Title: Pla2g4b (Cytosolic phospholipase A2 beta), Mus musculus [P0C871]

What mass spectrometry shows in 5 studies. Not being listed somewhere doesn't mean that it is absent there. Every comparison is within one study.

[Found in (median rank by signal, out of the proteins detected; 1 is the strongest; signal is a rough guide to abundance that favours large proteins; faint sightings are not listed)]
  saliva	no. 1800 of 2700 (1 study)
  stomach	no. 4400 of 7700 (3 studies, 4200 to 4600)

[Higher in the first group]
  imiquimod with vehicle gel vs vehicle gel only — back skin of adult mice — 6.2-fold (n=6)

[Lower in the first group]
  zileuton vs vehicle gel, both with imiquimod — back skin of adult mice — 2.3-fold (n=6)
  cligosiban vs vehicle gel, both with imiquimod — back skin of adult mice — 2.9-fold (n=6)
  anti-IL-17RA antibody vs vehicle gel, both with imiquimod — back skin of adult mice — 2.3-fold (n=6)